## Lmln – Leishmanolysin-like peptidase, Mus musculus

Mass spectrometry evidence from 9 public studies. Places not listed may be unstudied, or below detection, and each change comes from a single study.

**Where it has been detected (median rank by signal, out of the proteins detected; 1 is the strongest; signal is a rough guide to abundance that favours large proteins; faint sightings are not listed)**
- cerebrospinal fluid [#1300 of 2100 (2 studies, 1200 to 1300)]
- mIMCD3 cells [#3600 of 5500 (1 study)]
- retina [#4700 of 7300 (1 study)]
- hippocampal neurons [#4900 of 8000 (1 study)]
- cerebral cortex [#5300 of 8600 (1 study)]
- brain [#5500 of 8300 (1 study)]
- testis [#6100 of 9500 (2 studies, 5300 to 6800)]

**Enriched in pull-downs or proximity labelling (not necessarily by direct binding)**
- primary hippocampal neurons from wild-type neonatal mice cultured to DIV12, biotinylated by antibody-guided proximity labeling; anti-IgLON5 antibody-induced IgLON5 cluster proximity labeling vs control IgG labeling: 5.4× (n=4)